Nuclear transcription factor Y subunit C-9 (NFYC9), Arabidopsis thaliana [Q8L4B2]

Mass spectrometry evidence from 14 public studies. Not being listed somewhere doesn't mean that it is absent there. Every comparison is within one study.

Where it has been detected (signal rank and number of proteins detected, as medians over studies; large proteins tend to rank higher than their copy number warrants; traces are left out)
seed — no. 1000 of 7800 (1 study)
cultured cells — no. 1500 of 4700 (2 studies, 1300 to 1700)
whole plant — no. 2200 of 8500 (2 studies, 1400 to 2900)
root — no. 2200 of 7800 (2 studies, 1400 to 2900)
leaf epidermis — no. 1900 of 3700 (1 study)
leaf — no. 1900 of 3100 (2 studies, 1700 to 2100)
seedling — no. 2700 of 5700 (4 studies, 2000 to 3000)
leaf epidermis (Arabidopsis thaliana with Fusarium graminearum) — no. 2300 of 3600 (1 study)